Title: Anionic heart metabolites in Chchd10 S59L/+ knock-in versus wild-type mice at a symptomatic age (reversed-phase, negative ion mode)

Hearts from symptomatic Chchd10 S59L/+ knock-in mice and wild-type littermates were compared. CHCHD10 is a mitochondrial intermembrane-space protein, and mutations in it, including S59L, are associated with myopathy, cardiomyopathy and ALS. The mutant mouse heart has lower levels of oxidative phosphorylation and β-oxidation proteins. Metabolites were measured by targeted reversed-phase LC-MS in negative ion mode.

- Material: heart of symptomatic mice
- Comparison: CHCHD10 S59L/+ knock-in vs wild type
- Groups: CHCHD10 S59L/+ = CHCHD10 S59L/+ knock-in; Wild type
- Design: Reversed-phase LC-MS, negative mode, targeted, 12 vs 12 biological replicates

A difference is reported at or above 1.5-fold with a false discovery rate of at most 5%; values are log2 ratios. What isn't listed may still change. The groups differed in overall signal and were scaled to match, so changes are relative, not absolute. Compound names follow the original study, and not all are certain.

Of 68 compounds tested, 12 were higher and 13 lower in “CHCHD10 S59L/+” than in “Wild type”.

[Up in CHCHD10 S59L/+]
- Carnosine [+2.9, 12/12 agree]
- 4-Methyl-2-oxovaleric acid [+1.8, 12/12 agree]
- Methionine [+1.6, 11/11 agree]
- Serine [+1.3, 12/12 agree]
- Homoserine [+1.3, 12/12 agree]
- Phosphocreatine [+1.3, 11/11 agree]
- 4-Methyl-2-oxopentanoic acid [+1.2, 12/12 agree]
- Asparagine or 3-Ureidopropionic acid [+1.1, 12/12 agree]
- Uracil [+0.8, 10/11 agree]
- Gluconic acid [+0.7, 12/12 agree]
- Arabitol [+0.7, 10/12 agree]
- Phenylalanine [+0.7, 11/12 agree]

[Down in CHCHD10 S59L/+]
- Cysteinesulfinic acid [-2.2, 12/12 agree]
- AMP [-1.8, 12/12 agree]
- Cysteic acid [-1.3, 9/11 agree]
- Linoleic acid [-1.1, 12/12 agree]
- N-Acetylaspartic acid [-1.0, 11/12 agree]
- Malonic acid [-0.9, 11/12 agree]
- Fumaric acid [-0.9, 11/12 agree]
- trans-Aconitic acid [-0.9, 11/12 agree]
- Isocitric acid [-0.9, 11/12 agree]
- Palmitic acid [-0.8, 11/12 agree]
- Malic acid [-0.8, 11/12 agree]
- Citramalic acid [-0.6, 10/11 agree]
- Creatinine [-0.6, 11/11 agree]

Several TCA-cycle intermediates, namely isocitrate, fumarate and malate, are lower in mutant hearts, which fits a decline in mitochondrial oxidative metabolism. AMP also falls, as do the cysteine oxidation products cysteinesulfinic acid and cysteic acid. The leucine-derived keto acid 4-methyl-2-oxovaleric acid, carnosine and methionine are higher.